# Small molecules identified in bagoong fermented fish sauce

Bagoong, a fermented fish or shrimp condiment from the Philippines, was extracted with ethanol and analysed by reverse-phase LC-MS/MS in positive ion mode. During long salt fermentation, proteins are broken down into peptides and amino acids that can be further modified. Names come from fragment-spectrum library matching.

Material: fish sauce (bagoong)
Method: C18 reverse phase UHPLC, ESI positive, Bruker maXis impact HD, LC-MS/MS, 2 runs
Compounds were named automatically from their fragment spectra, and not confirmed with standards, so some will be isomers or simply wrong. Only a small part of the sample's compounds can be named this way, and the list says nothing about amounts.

Asp-Phe: seen in 2 of 2 runs; Met-C4:0: seen in 2 of 2 runs; N-Acetyltryptophan: seen in 2 of 2 runs; Phenylalanine: seen in 2 of 2 runs; pyroGlu-Pro: seen in 2 of 2 runs; Tetrahydroharman-3-carboxylic acid: seen in 2 of 2 runs; Tryptophan: seen in 2 of 2 runs; Tyr-C4:0: seen in 2 of 2 runs; Harmalan: seen in 1 of 2 runs; Methionine: seen in 1 of 2 runs; N-Acetyltryptamine: seen in 1 of 2 runs; Riboflavin: seen in 1 of 2 runs; Tyrosine: seen in 1 of 2 runs.

Short peptides such as Asp-Phe and pyroGlu-Pro reflect extensive protein hydrolysis during fermentation. Tetrahydroharman-3-carboxylic acid and harmalan are beta-carbolines that form from tryptophan in fermented and aged foods, alongside N-acetylated tryptophan derivatives. N-acylated amino acids like the butyryl conjugates of methionine and tyrosine are also known from fermented products.